## Thaumatin-like protein (CFC21_069600) in Triticum aestivum

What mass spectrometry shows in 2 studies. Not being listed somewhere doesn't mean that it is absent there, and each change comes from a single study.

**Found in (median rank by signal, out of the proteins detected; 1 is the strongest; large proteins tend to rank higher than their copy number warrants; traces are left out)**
* leaf — rank 32 of 140 (1 study)
* sourdough (microbial community with Triticum aestivum) — rank 550 of 2500 (1 study)
* wheat flour — rank 720 of 1900 (1 study)
* sourdough bread (microbial community with Triticum aestivum) — rank 860 of 1800 (1 study)